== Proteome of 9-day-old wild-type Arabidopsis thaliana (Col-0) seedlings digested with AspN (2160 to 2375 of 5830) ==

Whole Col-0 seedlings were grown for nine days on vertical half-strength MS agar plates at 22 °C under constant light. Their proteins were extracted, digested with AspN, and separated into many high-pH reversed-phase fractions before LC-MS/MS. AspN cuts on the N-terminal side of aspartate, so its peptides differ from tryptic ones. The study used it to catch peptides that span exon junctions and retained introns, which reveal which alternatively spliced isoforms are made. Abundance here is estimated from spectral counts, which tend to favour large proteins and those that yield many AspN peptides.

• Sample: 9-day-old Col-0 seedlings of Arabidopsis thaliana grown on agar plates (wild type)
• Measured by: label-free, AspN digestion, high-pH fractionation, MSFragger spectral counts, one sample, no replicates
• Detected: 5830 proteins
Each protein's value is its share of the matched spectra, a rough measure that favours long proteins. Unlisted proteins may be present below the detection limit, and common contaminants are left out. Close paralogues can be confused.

Rank,Gene,Protein id,Protein,Abundance (ppm)
2160,ndhS,Q9T0A4,"NAD(P)H-quinone oxidoreductase subunit S, chloroplastic",110
2161,RHD3,P93042,Protein ROOT HAIR DEFECTIVE 3,110
2162,At5g41770,AT5G41770,"Crooked neck protein, putative / cell cycle protein",110
2163,ISPE,O81014,"4-diphosphocytidyl-2-C-methyl-D-erythritol kinase, chloroplastic",110
2164,KINUA,Q9FZ06,Kinesin-like protein KIN-UA,110
2165,At1g36320,AT1G36320,Uncharacterized protein,110
2166,STKL1,Q8LG05,Transcription factor STKL1,110
2167,At4g29270,AT4G29270,Acid phosphatase,110
2168,CPSF160,Q9FGR0,Cleavage and polyadenylation specificity factor subunit 1,110
2169,LUG,Q9FUY2,Transcriptional corepressor LEUNIG,110
2170,At1g35780,AT1G35780,N-lysine methyltransferase,110
2171,CRR6,O82258,"Protein CHLORORESPIRATORY REDUCTION 6, chloroplastic",110
2172,GULLO5,O81030,L-gulonolactone oxidase 5,110
2173,VPS39,Q8L5Y0,Vacuolar sorting protein 39,110
2174,At5g39410,Q8LGI2,Probable mitochondrial saccharopine dehydrogenase-like oxidoreductase At5g39410,110
2175,At5g49555,AT5G49555,Pyridine nucleotide-disulfide oxidoreductase domain-containing protein 2,110
2176,At5g63180,Q93Z25,Probable pectate lyase 22,110
2177,At5g04885,AT5G04885,Uncharacterized protein At5g04885,110
2178,RPS15AB,O82205,Small ribosomal subunit protein uS8mz,110
2179,At1g54220,Q5M729,"Dihydrolipoyllysine-residue acetyltransferase component 3 of pyruvate dehydrogenase complex, mitochondrial",110
2180,At1g32160,AT1G32160,At1g32160/F3C3_6,110
2181,At4g37820,AT4G37820,Transmembrane protein,110
2182,ABCB2,Q8LPK2,ABC transporter B family member 2,110
2183,SBP1,O23264,Selenium-binding protein 1,110
2184,CER26,Q9SVM9,Protein ECERIFERUM 26,110
2185,At2g29340,F4IKM1,Tropinone reductase homolog At2g29340,110
2186,SUA,F4JCU0,SUPPRESSOR OF ABI3-5,110
2187,At1g25375,AT1G25375,Metallo-hydrolase/oxidoreductase superfamily protein,100
2188,At4g26190,AT4G26190,Uncharacterized protein At4g26190,100
2189,TAP46,Q8LDQ4,PP2A regulatory subunit TAP46,100
2190,VPS51,Q0WQ75,Vacuolar protein sorting-associated protein 51 homolog,100
2191,TADA,Q9S7I0,"tRNA(adenine(34)) deaminase, chloroplastic",100
2192,EHD1,Q94CF0,EH domain-containing protein 1,100
2193,BRI1,O22476,Protein BRASSINOSTEROID INSENSITIVE 1,100
2194,RTNLB2,Q9SUT9,Reticulon-like protein B2,100
2195,SIR,Q9LZ66,"Assimilatory sulfite reductase (ferredoxin), chloroplastic",100
2196,DJ1B,Q9MAH3,Protein DJ-1 homolog B,100
2197,TMS-like,AT4G35560,"DUO1-activated WD40 1, Tomosyn-like",100
2198,At1g11480,AT1G11480,Eukaryotic translation initiation factor-like protein,100
2199,YAO,Q9M0V4,U3 snoRNP-associated protein-like YAO,100
2200,ATMAP4K,AT1G53165.1,,100
2201,At3g04820,AT3G04820,Pseudouridine synthase family protein,100
2202,At3g51980,AT3G51980,Nucleotide exchange factor Fes1 domain-containing protein,100
2203,CDKF-1,O80345,Cyclin-dependent kinase F-1,100
2204,QS,Q9FGS4,"Quinolinate synthase, chloroplastic",100
2205,IPK2a,Q9LY23,Inositol polyphosphate multikinase alpha,100
2206,At1g26761,AT1G26761,Arabinanase/levansucrase/invertase,100
2207,BXL7,Q9SGZ5,Probable beta-D-xylosidase 7,100
2208,At3g46540,AT3G46540,ENTH/VHS family protein,100
2209,AMI1,Q9FR37,Amidase 1,100
2210,At3g56060,AT3G56060,Glucose-methanol-choline oxidoreductase N-terminal domain-containing protein,100
2211,HDT2,Q56WH4,Histone deacetylase HDT2,100
2212,CPL3,Q8LL04,RNA polymerase II C-terminal domain phosphatase-like 3,100
2213,At3g21215,AT3G21215,RRM domain-containing protein,100
2214,At4g39420,AT4G39420,Spatacsin carboxy-terminus protein,100
2215,At3g24080,AT3G24080,KRR1 family protein,100
2216,At5g02940,Q8VZM7,Putative ion channel POLLUX-like 1,100
2217,MED26C,F4KFC7,Probable mediator of RNA polymerase II transcription subunit 26c,100
2218,AGO4,Q9ZVD5,Protein argonaute 4,100
2219,GH3.17,Q9FZ87,Indole-3-acetic acid-amido synthetase GH3.17,100
2220,At5g01210,AT5G01210,AT5g01210/F7J8_190,100
2221,IMDH1,Q9FMT1,"3-isopropylmalate dehydrogenase 1, chloroplastic",100
2222,CSU1,Q9SY88,E3 ubiquitin-protein ligase CSU1,100
2223,PER64,Q43872,Peroxidase 64,100
2224,KIN1,P18612,Stress-induced protein KIN1,100
2225,PNSB1,Q9S9N6,"Photosynthetic NDH subunit of subcomplex B 1, chloroplastic",100
2226,RD19A,P43296,Cysteine protease RD19A,100
2227,ASK20,A8MQG7,SKP1-like protein 20,100
2228,At1g47820,AT1G47820,(thale cress) hypothetical protein,100
2229,WLIM1,Q94JX5,LIM domain-containing protein WLIM1,100
2230,At5g22580,Q9FK81,Stress-response A/B barrel domain-containing protein At5g22580,100
2231,ATS3A,Q681K2,Embryo-specific protein ATS3A,100
2232,LSM3B,Q9C6K5,Sm-like protein LSM3B,100
2233,HISN7,Q6NPM8,"Bifunctional phosphatase IMPL2, chloroplastic",100
2234,ICR3,Q9LSS5,Interactor of constitutive active ROPs 3,100
2235,At1g29370,AT1G29370,GBF-interacting protein 1 N-terminal domain-containing protein,100
2236,PLAT2,Q9SIE7,PLAT domain-containing protein 2,100
2237,OVA4,Q8RXE9,"Tryptophan--tRNA ligase, chloroplastic/mitochondrial",100
2238,CRWN3,Q9CA42,Protein CROWDED NUCLEI 3,100
2239,LIG1,Q42572,DNA ligase 1,100
2240,GLX2-4,Q8LDW8,"Probable hydroxyacylglutathione hydrolase 2, chloroplastic",100
2241,At1g15280,AT1G15280,Uncharacterized protein At1g15280,100
2242,At4g01590,AT4G01590,DNA-directed RNA polymerase III subunit,100
2243,CHMP1A,Q8LE58,ESCRT-related protein CHMP1A,100
2244,At5g13360,AT5G13360,Auxin-responsive GH3 family protein,100
2245,At3g07810,AT3G07810,Putative RNA-binding protein,100
2246,SEC8,Q93YU5,Exocyst complex component SEC8,100
2247,SEC24B,Q9M291,Protein transport protein SEC24 B,100
2248,AAE15,Q8W471,"Long-chain-fatty-acid--[acyl-carrier-protein] ligase AEE15, chloroplastic",100
2249,At4g04614,AT4G04614,At4g04614,100
2250,CATHB2,Q93VC9,Cathepsin B-like protease 2,100
2251,ATEIF3G1,AT3G11400,eukaryotic translation initiation factor 3G1,100
2252,XIW1,AT1G15470,XPO1-Interacting WD40 protein 1,100
2253,SIF3,AT1G51805.1,stress induced factor 3,100
2254,LUH,O48847,Transcriptional corepressor LEUNIG_HOMOLOG,100
2255,SAC1,Q7XZU3,Phosphatidylinositol-3-phosphatase SAC1,100
2256,STA1,Q9ZT71,Protein STABILIZED1,100
2257,RANGAP2,Q9M651,RAN GTPase-activating protein 2,100
2258,ASF1B,Q9LS09,Histone chaperone ASF1B,100
2259,TFB1-1,Q3ECP0,General transcription and DNA repair factor IIH subunit TFB1-1,100
2260,NLP3,Q8RUF8,"Omega-amidase, chloroplastic",100
2261,EMB2731,Q9FG71,ER membrane protein complex subunit 8/9 homolog,100
2262,NUP133,F4IGA5,Nuclear pore complex protein NUP133,100
2263,At1g64330,AT1G64330,At1g64330,100
2264,LCY1,Q38933,"Lycopene beta cyclase, chloroplastic",100
2265,SH3P1,Q9C865,SH3 domain-containing protein 1,100
2266,At2g25970,AT2G25970,K Homology domain-containing protein,100
2267,EPSIN3,Q93YP4,Clathrin interactor EPSIN 3,100
2268,APK1,Q43295,"Adenylyl-sulfate kinase 1, chloroplastic",100
2269,At5g12110,Q84WM9,Elongation factor 1-beta 1,100
2270,At5g02050,AT5G02050,At5g02050,100
2271,At2g34300,Q0WT31,Probable methyltransferase PMT25,100
2272,GRF4,P46077,14-3-3-like protein GF14 phi,100
2273,At2g35900,AT2G35900,Mal d 1-associated protein,100
2274,BOU,Q93XM7,Mitochondrial carnitine/acylcarnitine carrier-like protein,100
2275,At1g06900,F4HNU6,Nardilysin-like,100
2276,At5g47940,AT5G47940,40S ribosomal protein S27,100
2277,M3KE1,Q9LJD8,MAP3K epsilon protein kinase 1,100
2278,At1g69250,AT1G69250,Uncharacterized protein,100
2279,HMGB7,Q8LDF9,High mobility group B protein 7,100
2280,At5g22020,AT5G22020,At5g22020,100
2281,FLZ6,Q9SGZ8,FCS-Like Zinc finger 6,100
2282,BET11,Q9M2J9,Bet1-like SNARE 1-1,100
2283,CC1,AT2G16940,CC1- LIKE SPLICING FACTOR,100
2284,ALB4,Q9FYL3,"ALBINO3-like protein 1, chloroplastic",100
2285,SHH2,Q8RWJ7,Protein SAWADEE HOMEODOMAIN HOMOLOG 2,100
2286,PPD6,Q9LXX5,"PsbP domain-containing protein 6, chloroplastic",100
2287,At4g32930,AT4G32930,Uncharacterized protein,100
2288,At1g14960,AT1G14960,(thale cress) hypothetical protein,100
2289,At1g13730,AT1G13730,At1g13730,95
2290,At5g22620,Q9FNJ9,Probable 2-carboxy-D-arabinitol-1-phosphatase,95
2291,MAMYB,Q9ASQ2,Transcription factor MAMYB,95
2292,CESA2,O48947,Cellulose synthase A catalytic subunit 2 [UDP-forming],95
2293,CHR11,Q8RWY3,ISWI chromatin-remodeling complex ATPase CHR11,95
2294,PDPK1,Q9XF67,3-phosphoinositide-dependent protein kinase 1,95
2295,At4g24880,AT4G24880,Snurportin-1,95
2296,SYCO,F4IPY2,"Cysteine--tRNA ligase, chloroplastic/mitochondrial",95
2297,At5g16590,Q9FMD7,Probable inactive receptor kinase At5g16590,95
2298,TIC,Q94KE2,Protein TIME FOR COFFEE,95
2299,At1g75980,AT1G75980,Single hybrid motif superfamily protein,95
2300,At3g09850,AT3G09850,G-patch domain-containing protein,95
2301,HISN3,O82782,"1-(5-phosphoribosyl)-5-[(5-phosphoribosylamino)methylideneamino] imidazole-4-carboxamide isomerase HISN3, chloroplastic",95
2302,RBG4,Q9LIS2,"Glycine-rich RNA-binding protein 4, mitochondrial",95
2303,At1g33270,AT1G33270,Patatin,95
2304,HST,Q9FI78,Shikimate O-hydroxycinnamoyltransferase,95
2305,At5g61510,AT5G61510,Probable quinone oxidoreductase,95
2306,MOD1,Q9SLA8,"Enoyl-[acyl-carrier-protein] reductase [NADH], chloroplastic",95
2307,At5g58490,AT5G58490,NAD-dependent epimerase/dehydratase domain-containing protein,95
2308,At1g60730,Q9ASZ9,Probable aldo-keto reductase 5,95
2309,GPAT4,Q9LMM0,Glycerol-3-phosphate 2-O-acyltransferase 4,95
2310,CCS1,Q9XIA4,"Cytochrome c biogenesis protein CCS1, chloroplastic",95
2311,At4g26480,Q0WLR1,KH domain-containing protein At4g26480,95
2312,At5g57330,AT5G57330,glucose-6-phosphate 1-epimerase,95
2313,JAL5,Q9ZU23,Jacalin-related lectin 5,95
2314,At4g20830,Q9SVG4,Berberine bridge enzyme-like 19,95
2315,At3g14172,AT3G14172,GPI-anchored adhesin-like protein,95
2316,PES,Q9LYK7,Pescadillo homolog,95
2317,PYRP2,Q9LDD5,"5-amino-6-(5-phospho-D-ribitylamino)uracil phosphatase, chloroplastic",95
2318,MUR3,Q7XJ98,Xyloglucan galactosyltransferase MUR3,95
2319,At1g55840,AT1G55840,At1g55840/F14J16_2,95
2320,At2g28360,AT2G28360,SIT4 phosphatase-associated family protein,95
2321,CAS1,P38605,Cycloartenol synthase,95
2322,BGLU22,Q9C8Y9,Beta-glucosidase 22,95
2323,AGD2,Q84M96,Probable aldo-keto reductase 2,95
2324,At1g14310,AT1G14310,F14L17.7 protein,95
2325,CCT6A,Q9M888,T-complex protein 1 subunit zeta 1,95
2326,SR,Q2PGG3,Serine racemase,95
2327,At1g75460,AT1G75460,ATP-dependent protease La (LON) domain protein,95
2328,TRZ4,F4J1H7,"tRNAse Z TRZ4, mitochondrial",95
2329,KU80,Q9FQ09,ATP-dependent DNA helicase 2 subunit KU80,95
2330,LSM5,Q9FKB0,Sm-like protein LSM5,95
2331,AtCGLD11,AT2G21385,"CONSERVED IN THE GREEN LINEAGE AND DIATOMS 11, biogenesis factors required for ATP synthase 3",95
2332,NUP214,F4I1T7,Nuclear pore complex protein NUP214,95
2333,At5g10460,AT5G10460,At5g10460,95
2334,ADF3,Q9ZSK4,Actin-depolymerizing factor 3,95
2335,UEV1D,Q9SVD7,Ubiquitin-conjugating enzyme E2 variant 1D,95
2336,PRMT10,Q9MAT5,Protein arginine N-methyltransferase PRMT10,95
2337,At2g42690,Q9SJI7,Phospholipase A1-IIdelta,95
2338,AGD14,Q8RXE7,Probable ADP-ribosylation factor GTPase-activating protein AGD14,95
2339,BRR2C,Q9FNQ1,DExH-box ATP-dependent RNA helicase DExH14,95
2340,TRM8b,AT5G17660,tRNA methyltransferase 8b,95
2341,EIF4B3,Q9SZP8,Eukaryotic translation initiation factor 4B3,95
2342,At3g62010,AT3G62010,Metal ion-binding protein,95
2343,TMS,AT5G05570,Tomosyn,95
2344,At1g72880,AT1G72880,AT1G72880 protein,95
2345,PETE,P11490,"Plastocyanin minor isoform, chloroplastic",95
2346,MEE14,Q9XIM0,CCG-binding protein 1,95
2347,TIC32,A2RVM0,"Short-chain dehydrogenase TIC 32, chloroplastic",95
2348,PUX10,Q9M0N1,Plant UBX domain-containing protein 10,95
2349,LOX1,Q06327,Linoleate 9S-lipoxygenase 1,95
2350,ARAD1,Q6DBG8,Probable arabinosyltransferase ARAD1,95
2351,RRP44A,Q9SHL7,Exosome complex exonuclease RRP44 homolog A,95
2352,At5g46420,AT5G46420,Uncharacterized protein At5g46420,95
2353,SIZ1,Q680Q4,E3 SUMO-protein ligase SIZ1,95
2354,RLT2,Q9FFH1,Homeobox-DDT domain protein RLT2,95
2355,At1g26300,AT1G26300,BSD domain-containing protein,95
2356,EMB2247,F4KE63,"Valine--tRNA ligase, chloroplastic/mitochondrial 2",95
2357,SAC9,Q7XZU0,Probable phosphoinositide phosphatase SAC9,95
2358,GDPD5,Q9C907,Glycerophosphodiester phosphodiesterase GDPD5,95
2359,At2g42320,AT2G42320,Uncharacterized protein At2g42320,95
2360,GRP23,Q9SY69,Pentatricopeptide repeat-containing protein At1g10270,95
2361,FLN2,F4I0K2,"Fructokinase-like 2, chloroplastic",95
2362,smB,AT4G20440,small nuclear ribonucleoprotein associated protein B,95
2363,AT14A,AT3G28290.1,,95
2364,SBE2.1,O23647,"1,4-alpha-glucan-branching enzyme 2-1, chloroplastic/amyloplastic",95
2365,LRR-RLK,C0LGN2,Probable leucine-rich repeat receptor-like serine/threonine-protein kinase At3g14840,95
2366,TWD40-2,AT5G24710,Transducin/WD40-2 Protien,95
2367,BCB,Q07488,Blue copper protein,95
2368,At1g50140,AT1G50140,P-loop containing nucleoside triphosphate hydrolases superfamily protein,95
2369,At5g19950,AT5G19950,Tudor domain protein (DUF1767),95
2370,At1g67950,AT1G67950,RRM domain-containing protein,95
2371,PTEN2B,Q8H106,"Phosphatidylinositol 3,4,5-trisphosphate 3-phosphatase and protein-tyrosine-phosphatase PTEN2B",95
2372,At1g27030,AT1G27030,2-oxoadipate dioxygenase/decarboxylase,95
2373,GSNAP,Q9SPE5,Gamma-soluble NSF attachment protein,95
2374,TMK3,Q9SIT1,Receptor-like kinase TMK3,95
2375,HMGB5,O49597,High mobility group B protein 5,95